Oryza sativa Beta-glucosidase 7 (BGLU7) [Q75I93]

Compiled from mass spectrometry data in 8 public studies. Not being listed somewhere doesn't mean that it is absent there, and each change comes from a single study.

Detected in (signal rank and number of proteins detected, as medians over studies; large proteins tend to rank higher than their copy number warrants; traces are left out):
- shoot (Oryza sativa with Rhizoctonia solani) — #130 of 4300 (1 study)
- shoot — #140 of 4300 (1 study)
- leaf (Oryza sativa with Magnaporthe oryzae) — #330 of 1600 (1 study)
- leaf — #720 of 6200 (5 studies, 350 to 1400)
- seed — #1000 of 6000 (1 study)
- seedling — #970 of 4200 (1 study)
- anther — #1200 of 1700 (1 study)

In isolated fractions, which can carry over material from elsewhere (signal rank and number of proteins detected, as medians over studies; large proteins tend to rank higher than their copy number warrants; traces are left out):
- shoot, extracellular vesicles — #260 of 3900 (1 study)
- shoot, extracellular vesicles (Oryza sativa with Rhizoctonia solani) — #340 of 3300 (1 study)